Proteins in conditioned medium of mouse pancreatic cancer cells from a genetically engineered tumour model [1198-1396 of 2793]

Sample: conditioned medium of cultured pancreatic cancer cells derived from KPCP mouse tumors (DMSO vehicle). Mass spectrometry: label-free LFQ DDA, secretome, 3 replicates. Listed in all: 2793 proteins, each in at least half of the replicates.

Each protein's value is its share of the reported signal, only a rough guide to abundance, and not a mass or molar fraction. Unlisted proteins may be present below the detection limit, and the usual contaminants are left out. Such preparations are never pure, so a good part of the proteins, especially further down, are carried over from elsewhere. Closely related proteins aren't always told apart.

• Ang Angiogenin — 67 ppm, annotated in: secreted and nucleus
• Efnb1 Ephrin-B1 — 67 ppm, annotated in: cell membrane and membrane raft
• Serpinb6b NK13 — 66 ppm
• Slc12a2 Solute carrier family 12 member 2 — 66 ppm, annotated in: basolateral cell membrane
• Hnrnpul2 Heterogeneous nuclear ribonucleoprotein U-like protein 2 — 66 ppm, annotated in: nucleus
• Rprd1b Regulation of nuclear pre-mRNA domain-containing protein 1B — 66 ppm, annotated in: nucleus
• Rsl1d1 Ribosomal L1 domain-containing protein 1 — 66 ppm, annotated in: nucleus and nucleolus
• Prpf8 Pre-mRNA-processing-splicing factor 8 — 66 ppm, annotated in: nucleus
• Clic6 Chloride intracellular channel protein 6 — 66 ppm, annotated in: cytoplasm and cell membrane
• Septin8 Septin-8 — 66 ppm, annotated in: cytoplasm and cytoskeleton
• Uap1 UDP-N-acetylhexosamine pyrophosphorylase — 66 ppm, annotated in: cytoplasm and cytosol
• Rpl14 Large ribosomal subunit protein eL14 — 66 ppm, annotated in: cytoplasm
• Crip1 Cysteine-rich protein 1 — 65 ppm
• Dazap1 DAZ-associated protein 1 — 65 ppm, annotated in: cytoplasm and nucleus
• Bag6 Large proline-rich protein BAG6 — 65 ppm, annotated in: cytoplasm and cytosol
• Smc3 Structural maintenance of chromosomes protein 3 — 65 ppm, annotated in: nucleus and chromosome
• Ankfy1 Rabankyrin-5 — 65 ppm, annotated in: cytoplasm and endosome membrane
• Rbbp9 Serine hydrolase RBBP9 — 64 ppm
• Nup93 Nuclear pore complex protein Nup93 — 64 ppm, annotated in: nucleus and nuclear pore complex
• Ndrg1 Protein NDRG1 — 64 ppm, annotated in: cytoplasm and cytosol
• Rpl19 Large ribosomal subunit protein eL19 — 64 ppm, annotated in: cytoplasm
• Snrpb/Snrpn Small nuclear ribonucleoprotein-associated protein B — 64 ppm, annotated in: cytoplasm and cytosol
• Srsf6 Serine/arginine-rich splicing factor 6 — 64 ppm, annotated in: nucleus
• Tgtp1/Tgtp2 T-cell-specific guanine nucleotide triphosphate-binding protein 1 — 64 ppm, annotated in: cytoplasm and endoplasmic reticulum
• Jpt1 Jupiter microtubule associated homolog 1 — 64 ppm, annotated in: nucleus and cytoplasm
• Aldh16a1 Aldehyde dehydrogenase family 16 member A1 — 64 ppm
• Psmd9 26S proteasome non-ATPase regulatory subunit 9 — 64 ppm
• Sf3b4 Splicing factor 3B subunit 4 — 64 ppm, annotated in: nucleus
• Heatr3 HEAT repeat-containing protein 3 — 64 ppm
• Vps26b Vacuolar protein sorting-associated protein 26B — 63 ppm, annotated in: cytoplasm and membrane
• Pitrm1 Presequence protease, mitochondrial — 63 ppm, annotated in: mitochondrion
• Capns1 Calpain small subunit 1 — 63 ppm, annotated in: cytoplasm and cell membrane
• Hnrnpr Heterogeneous nuclear ribonucleoprotein Q — 63 ppm
• Actbl2 Beta-actin-like protein 2 — 63 ppm, annotated in: cytoplasm and cytoskeleton
• Rnmt mRNA cap guanine-N(7) methyltransferase — 63 ppm, annotated in: nucleus
• Eif4a3 Eukaryotic initiation factor 4A-III — 63 ppm, annotated in: nucleus and cytoplasm
• Elp4 Elongator complex protein 4 — 63 ppm, annotated in: cytoplasm and nucleus
• Csde1 Cold shock domain-containing protein E1 — 62 ppm, annotated in: cytoplasm and stress granule
• Bin1 Myc box-dependent-interacting protein 1 — 62 ppm, annotated in: nucleus and cytoplasm
• Myef2 Myelin expression factor 2 — 62 ppm, annotated in: nucleus
• Unc5b Netrin receptor UNC5B — 62 ppm, annotated in: cell membrane and membrane raft
• Clta Clathrin light chain A — 62 ppm, annotated in: cytoplasmic vesicle membrane and membrane
• Rps16 Small ribosomal subunit protein uS9 — 62 ppm, annotated in: cytoplasm and nucleus
• Stxbp1 Syntaxin-binding protein 1 — 61 ppm, annotated in: cytoplasm and cytosol
• Ppp4r3a Serine/threonine-protein phosphatase 4 regulatory subunit 3A — 61 ppm, annotated in: cytoplasm and cytoskeleton
• Sema4a Semaphorin-4A — 61 ppm, annotated in: cell membrane
• Tpd52l2 Tumor protein D52-like 2 — 61 ppm
• Carhsp1 Calcium-regulated heat stable protein 1 — 61 ppm, annotated in: cytoplasm and p-body
• Mri1 Methylthioribose-1-phosphate isomerase — 61 ppm, annotated in: cytoplasm and nucleus
• Sart3 Spliceosome associated factor 3, U4/U6 recycling protein — 60 ppm, annotated in: nucleus and nucleoplasm
• Cnn2 Calponin-2 — 60 ppm
• Sumo1 Small ubiquitin-related modifier 1 — 60 ppm, annotated in: nucleus and cytoplasm
• Vasp Vasodilator-stimulated phosphoprotein — 60 ppm, annotated in: cytoplasm and cytoskeleton
• Crnkl1 Crooked neck-like protein 1 — 60 ppm, found in 2 of 3, annotated in: nucleus
• Zranb2 Zinc finger Ran-binding domain-containing protein 2 — 60 ppm, annotated in: nucleus
• Cstf3 Cleavage stimulation factor subunit 3 — 60 ppm, annotated in: nucleus
• Cobll1 Cordon-bleu protein-like 1 — 59 ppm
• Inpp1 Inositol polyphosphate 1-phosphatase — 59 ppm
• Tbcb Tubulin-folding cofactor B — 59 ppm, annotated in: cytoplasm and cytoskeleton
• Ufc1 Ubiquitin-fold modifier-conjugating enzyme 1 — 59 ppm
• Zyx Zyxin — 59 ppm, annotated in: cytoplasm and cytoskeleton
• Galm Galactose mutarotase — 59 ppm, annotated in: cytoplasm
• Golim4 Golgi integral membrane protein 4 — 59 ppm, annotated in: Golgi and endosome membrane
• Cpox Oxygen-dependent coproporphyrinogen-III oxidase, mitochondrial — 59 ppm, annotated in: mitochondrion
• Snrpe Small nuclear ribonucleoprotein E — 59 ppm, annotated in: cytoplasm and cytosol
• Rpap3 RNA polymerase II-associated protein 3 — 59 ppm
• Ptpn23 Tyrosine-protein phosphatase non-receptor type 23 — 59 ppm, annotated in: nucleus and cytoplasm
• Dpp7 Dipeptidyl peptidase 2 — 59 ppm, annotated in: lysosome and cytoplasmic vesicle
• Rps17 Small ribosomal subunit protein eS17 — 59 ppm, annotated in: cytoplasm and nucleus
• Fkbp2 Peptidyl-prolyl cis-trans isomerase FKBP2 — 58 ppm, annotated in: endoplasmic reticulum
• Pspc1 Paraspeckle component 1 — 58 ppm, annotated in: nucleus and nucleolus
• Rps8 Small ribosomal subunit protein eS8 — 58 ppm, annotated in: cytoplasm and membrane
• Mad2l1 Mitotic spindle assembly checkpoint protein MAD2A — 58 ppm, annotated in: nucleus and chromosome
• Sf3a2 Splicing factor 3A subunit 2 — 58 ppm, annotated in: nucleus
• Diaph1 Protein diaphanous homolog 1 — 58 ppm, annotated in: cell membrane and cell projection
• Dnaja2 DnaJ homolog subfamily A member 2 — 58 ppm, annotated in: membrane
• Cox6b1 Cytochrome c oxidase subunit 6B1 — 58 ppm, annotated in: mitochondrion
• Lbp Lipopolysaccharide-binding protein — 58 ppm, annotated in: secreted and cytoplasmic granule membrane
• Dhfr Dihydrofolate reductase — 58 ppm, annotated in: mitochondrion and cytoplasm
• Rabggta Geranylgeranyl transferase type-2 subunit alpha — 58 ppm
• Aimp2 Aminoacyl tRNA synthase complex-interacting multifunctional protein 2 — 58 ppm, annotated in: cytoplasm and cytosol
• Sec24a Protein transport protein Sec24A — 58 ppm, annotated in: cytoplasmic vesicle and copii-coated vesicle membrane
• Tmem132a Transmembrane protein 132A — 58 ppm, annotated in: Golgi and endoplasmic reticulum
• H1-5 Histone H1.5 — 58 ppm, annotated in: nucleus and chromosome
• Esyt1 Extended synaptotagmin-1 — 57 ppm, annotated in: endoplasmic reticulum and cell membrane
• Napa Alpha-soluble NSF attachment protein — 57 ppm, annotated in: cell membrane
• Pak2 Serine/threonine-protein kinase PAK 2 — 57 ppm, annotated in: cytoplasm and nucleus
• Uba6 Ubiquitin-like modifier-activating enzyme 6 — 57 ppm
• Adi1 Acireductone dioxygenase — 57 ppm, annotated in: cytoplasm and nucleus
• Camk2d Calcium/calmodulin-dependent protein kinase type II subunit delta — 57 ppm, annotated in: cell membrane and sarcolemma
• Adgrg6 Adhesion G-protein coupled receptor G6 — 57 ppm, annotated in: cell membrane
• Ddx1 ATP-dependent RNA helicase DDX1 — 57 ppm, annotated in: nucleus and cytoplasm
• Dnajb11 DnaJ homolog subfamily B member 11 — 57 ppm, annotated in: endoplasmic reticulum
• Rpl27 Large ribosomal subunit protein eL27 — 57 ppm, annotated in: cytoplasm and cytosol
• Naglu Alpha-N-acetylglucosaminidase — 56 ppm
• Anp32e Acidic leucine-rich nuclear phosphoprotein 32 family member E — 56 ppm, annotated in: cytoplasm and nucleus
• Hdac2 Histone deacetylase 2 — 56 ppm, annotated in: nucleus and cytoplasm
• Dnmt1 DNA (cytosine-5)-methyltransferase 1 — 56 ppm, annotated in: nucleus and cytoplasm
• Xpot Exportin-T — 56 ppm, annotated in: nucleus and cytoplasm
• Eif4a2 Eukaryotic initiation factor 4A-II — 56 ppm
• Rab6a/Rab6b Ras-related protein Rab-6A — 56 ppm, annotated in: Golgi and cytoplasmic vesicle
• Lamp2 Lysosome-associated membrane glycoprotein 2 — 56 ppm, annotated in: lysosome and endosome membrane
• Pbdc1 Protein PBDC1 — 56 ppm
• Cfdp1 Craniofacial development protein 1 — 56 ppm, annotated in: chromosome and centromere
• Hagh Hydroxyacylglutathione hydrolase, mitochondrial — 56 ppm, annotated in: mitochondrion and cytoplasm
• Pcolce2 Procollagen C-endopeptidase enhancer 2 — 56 ppm, annotated in: secreted
• Hgs Hepatocyte growth factor-regulated tyrosine kinase substrate — 55 ppm, annotated in: cytoplasm and early endosome membrane
• Marcks Myristoylated alanine-rich C-kinase substrate — 55 ppm, annotated in: cell membrane and cytoplasm
• Btf3 Transcription factor BTF3 — 55 ppm, annotated in: cytoplasm and nucleus
• Pmm2 Phosphomannomutase 2 — 55 ppm, annotated in: cytoplasm
• Manf Mesencephalic astrocyte-derived neurotrophic factor — 55 ppm, annotated in: secreted and endoplasmic reticulum
• Sdc1 Syndecan-1 — 55 ppm, found in 2 of 3, annotated in: membrane and secreted
• Arsa Arylsulfatase A — 55 ppm, annotated in: endoplasmic reticulum and lysosome
• Rps19 Small ribosomal subunit protein eS19 — 55 ppm, annotated in: cytoplasm and nucleus
• Lima1 LIM domain and actin-binding protein 1 — 55 ppm, annotated in: cytoplasm and cell junction
• Dpp9 Dipeptidyl peptidase 9 — 55 ppm, annotated in: cytoplasm and cytosol
• Wdr5 WD repeat-containing protein 5 — 55 ppm, annotated in: nucleus
• Pdxk Pyridoxal kinase — 54 ppm, annotated in: cytoplasm and cytosol
• Eef1e1 Eukaryotic translation elongation factor 1 epsilon-1 — 54 ppm, annotated in: cytoplasm and nucleus
• Ifi35 Interferon-induced 35 kDa protein homolog — 54 ppm, annotated in: cytoplasm and nucleus
• Mrpl12 Large ribosomal subunit protein bL12m — 54 ppm, annotated in: mitochondrion
• Gcsh Glycine cleavage system H protein, mitochondrial — 54 ppm, annotated in: mitochondrion
• Pbk Lymphokine-activated killer T-cell-originated protein kinase — 54 ppm
• Spag9 C-Jun-amino-terminal kinase-interacting protein 4 — 54 ppm, annotated in: cytoplasm and perinuclear region
• Col1a1 Collagen alpha-1(I) chain — 54 ppm, annotated in: secreted and extracellular space
• Twf2 Twinfilin-2 — 54 ppm, annotated in: cytoplasm and cytoskeleton
• Aldh3a1 Aldehyde dehydrogenase, dimeric NADP-preferring — 54 ppm, annotated in: cytoplasm
• Nans N-acetylneuraminate-9-phosphate synthase — 54 ppm, annotated in: cytoplasm
• Creg1 Protein CREG1 — 53 ppm, annotated in: secreted
• Lactb2 Endoribonuclease LACTB2 — 53 ppm, annotated in: mitochondrion
• Epha2 Ephrin type-A receptor 2 — 53 ppm, annotated in: cell membrane and cell projection
• Znf207 BUB3-interacting and GLEBS motif-containing protein ZNF207 — 53 ppm, annotated in: nucleus and chromosome
• Txn2 Thioredoxin, mitochondrial — 53 ppm, annotated in: mitochondrion
• Iars2 Isoleucine--tRNA ligase, mitochondrial — 53 ppm, annotated in: mitochondrion
• Il18bp Interleukin-18-binding protein — 53 ppm, annotated in: secreted
• Plcb3 1-phosphatidylinositol 4,5-bisphosphate phosphodiesterase beta-3 — 53 ppm, annotated in: cytoplasm and membrane
• Rmc1 Regulator of MON1-CCZ1 complex — 53 ppm, found in 2 of 3, annotated in: lysosome and late endosome membrane
• Plrg1 Pleiotropic regulator 1 — 53 ppm, annotated in: nucleus
• Rab14 Ras-related protein Rab-14 — 53 ppm, annotated in: recycling endosome and early endosome membrane
• Ap3b1 AP-3 complex subunit beta-1 — 53 ppm, annotated in: cytoplasmic vesicle and clathrin-coated vesicle membrane
• Pdap1 28 kDa heat- and acid-stable phosphoprotein — 52 ppm
• Cryzl1 Quinone oxidoreductase-like protein 1 — 52 ppm, annotated in: early endosome
• Fam107b Protein FAM107B — 52 ppm
• Lrp6 Low-density lipoprotein receptor-related protein 6 — 52 ppm, annotated in: cell membrane and endoplasmic reticulum
• Aacs Acetoacetyl-CoA synthetase — 52 ppm, annotated in: cytoplasm and cytosol
• Ppp6c Serine/threonine-protein phosphatase 6 catalytic subunit — 52 ppm, annotated in: mitochondrion and cytoplasm
• Tnks1bp1 182 kDa tankyrase-1-binding protein — 52 ppm, annotated in: nucleus and cytoplasm
• Dync1i2 Cytoplasmic dynein 1 intermediate chain 2 — 52 ppm, annotated in: cytoplasm and cytoskeleton
• Smc4 Structural maintenance of chromosomes protein 4 — 52 ppm, annotated in: nucleus and cytoplasm
• Hpcal1 Hippocalcin-like protein 1 — 52 ppm, annotated in: membrane
• Ccl5 C-C motif chemokine 5 — 52 ppm, annotated in: secreted
• Pak1ip1 p21-activated protein kinase-interacting protein 1 — 52 ppm, annotated in: nucleus and nucleolus
• Psmd8 26S proteasome non-ATPase regulatory subunit 8 — 51 ppm
• Tspoap1 Peripheral-type benzodiazepine receptor-associated protein 1 — 51 ppm, found in 2 of 3, annotated in: cytoplasm and mitochondrion
• Flt4 Vascular endothelial growth factor receptor 3 — 51 ppm, annotated in: cell membrane and cytoplasm
• Jup Junction plakoglobin — 51 ppm, annotated in: cell junction and adherens junction
• Cdh17 Cadherin-17 — 51 ppm, annotated in: cell membrane
• Cul2 Cullin-2 — 51 ppm, annotated in: nucleus
• Hmgn5 High mobility group nucleosome-binding domain-containing protein 5 — 51 ppm, annotated in: nucleus
• Gzme Granzyme E — 51 ppm, annotated in: cytolytic granule
• Hibch 3-hydroxyisobutyryl-CoA hydrolase, mitochondrial — 51 ppm, annotated in: mitochondrion
• Lrrc47 Leucine-rich repeat-containing protein 47 — 51 ppm
• Ppil1 Peptidyl-prolyl cis-trans isomerase-like 1 — 51 ppm, annotated in: nucleus
• Nop56 Nucleolar protein 56 — 51 ppm, annotated in: nucleus and nucleolus
• Tnpo2 Transportin-2 — 50 ppm, annotated in: cytoplasm and nucleus
• Pin4 Peptidyl-prolyl cis-trans isomerase NIMA-interacting 4 — 50 ppm, annotated in: nucleus and nucleolus
• Osbp Oxysterol-binding protein 1 — 50 ppm, annotated in: cytoplasm and cytosol
• Bles03 UPF0696 protein C11orf68 homolog — 50 ppm
• Baiap2l1 BAR/IMD domain-containing adapter protein 2-like 1 — 50 ppm, annotated in: cytoplasm and cytoskeleton
• Luc7l3 Luc7-like protein 3 — 50 ppm, annotated in: nucleus
• Rab7a Ras-related protein Rab-7a — 50 ppm, annotated in: cytoplasmic vesicle and phagosome membrane
• Fhl2 Four and a half LIM domains protein 2 — 50 ppm, annotated in: cytoplasm and nucleus
• Enpp1 Ectonucleotide pyrophosphatase/phosphodiesterase family member 1 — 50 ppm, annotated in: cell membrane and basolateral cell membrane
• Birc6 Dual E2 ubiquitin-conjugating enzyme/E3 ubiquitin-protein ligase BIRC6 — 49 ppm, annotated in: Golgi and endosome
• Klhdc4 Kelch domain-containing protein 4 — 49 ppm
• Exosc7 Exosome complex exonuclease RRP42 — 49 ppm, annotated in: nucleus and nucleolus
• Anln Anillin — 49 ppm, annotated in: nucleus and cytoplasm
• Flrt3 Leucine-rich repeat transmembrane protein FLRT3 — 49 ppm, annotated in: cell membrane and presynaptic cell membrane
• Dek Protein DEK — 49 ppm, annotated in: nucleus
• Dnph1 5-hydroxymethyl-dUMP N-hydrolase — 49 ppm, annotated in: cytoplasm and nucleus
• Itga3 Integrin alpha-3 — 49 ppm, annotated in: cell membrane and cell projection
• Ubl4a Ubiquitin-like protein 4A — 49 ppm, annotated in: cytoplasm and cytosol
• Ifi27l2b Interferon alpha-inducible protein 27-like protein 2B — 49 ppm, annotated in: mitochondrion
• Prune1 Exopolyphosphatase PRUNE1 — 48 ppm, annotated in: cytoplasm and nucleus
• Pfdn1 Prefoldin subunit 1 — 48 ppm
• Snrnp70 U1 small nuclear ribonucleoprotein 70 kDa — 48 ppm, annotated in: nucleus and nucleoplasm
• Ddah1 N(G),N(G)-dimethylarginine dimethylaminohydrolase 1 — 48 ppm
• Trap1 Heat shock protein 75 kDa, mitochondrial — 48 ppm, annotated in: mitochondrion
• Snx27 Sorting nexin-27 — 48 ppm, annotated in: early endosome membrane and cytoplasm
• Ppwd1 Peptidylprolyl isomerase domain and WD repeat-containing protein 1 — 48 ppm, annotated in: nucleus
• Rps21 Small ribosomal subunit protein eS21 — 48 ppm, found in 2 of 3, annotated in: cytoplasm and cytosol
• Ifit1 Antiviral innate immune response effector IFIT1 — 47 ppm, annotated in: cytoplasm
• Ranbp2 E3 SUMO-protein ligase RanBP2 — 47 ppm, annotated in: nucleus and nuclear pore complex
• P4ha1 Prolyl 4-hydroxylase subunit alpha-1 — 47 ppm, annotated in: endoplasmic reticulum
• Triobp TRIO and F-actin-binding protein — 47 ppm, annotated in: nucleus and cytoplasm
• Mob1a/Mob1b MOB kinase activator 1A — 47 ppm
• Rpl26 Large ribosomal subunit protein uL24 — 46 ppm, annotated in: cytoplasm
• Ctnnd1 Catenin delta-1 — 46 ppm, annotated in: cell junction and adherens junction
• Itgb1 Integrin beta-1 — 46 ppm, annotated in: cell membrane and cell projection